Title: GTPase HflX (hflX) in Pseudomonas aeruginosa

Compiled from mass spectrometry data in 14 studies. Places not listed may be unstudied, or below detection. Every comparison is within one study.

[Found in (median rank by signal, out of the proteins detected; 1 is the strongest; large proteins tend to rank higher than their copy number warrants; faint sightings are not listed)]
  cultured cells (Pseudomonas aeruginosa with Pseudomonas phage WCHPA-P1)  #870 of 3400 (1 study)
  cultured cells (Pseudomonas aeruginosa with Pseudomonas phage phiKZ)  #860 of 3000 (2 studies, 830 to 900)
  cultured cells  #1400 of 3000 (11 studies, middle half 1000 to 1700)
  intracellular in epithelial cells (Pseudomonas aeruginosa with Homo sapiens)  #2000 of 4200 (1 study)

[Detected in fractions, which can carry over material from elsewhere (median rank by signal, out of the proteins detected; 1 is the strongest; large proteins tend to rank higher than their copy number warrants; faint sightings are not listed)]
  cultured cells, extracellular vesicles  #510 of 1800 (1 study)

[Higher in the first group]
  Pseudomonas aeruginosa cultured in LB medium to early stationary phase | oxaborole-resistant mutant 10 vs wild type | 1.6-fold (n=4)
  Pseudomonas aeruginosa UCBPP-PA14 cells in MOPS minimal medium | nutrient-replete growth vs 48 h nitrogen starvation | 7.6-fold (n=4)